# Nyx, Nyctalopin in Mus musculus

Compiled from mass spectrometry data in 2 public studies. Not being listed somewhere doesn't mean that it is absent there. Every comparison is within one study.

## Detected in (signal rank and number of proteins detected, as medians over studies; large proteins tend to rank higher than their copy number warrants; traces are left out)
retina | #3600 of 7700 (1 study)

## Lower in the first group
high-fat diet with ethanol in drinking water vs untreated, in peptidisc membrane protein library from liver of mice: 2.6x (n=3)

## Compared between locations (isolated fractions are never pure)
lung vs liver, in Mus musculus membranes: 22x lower (n=3)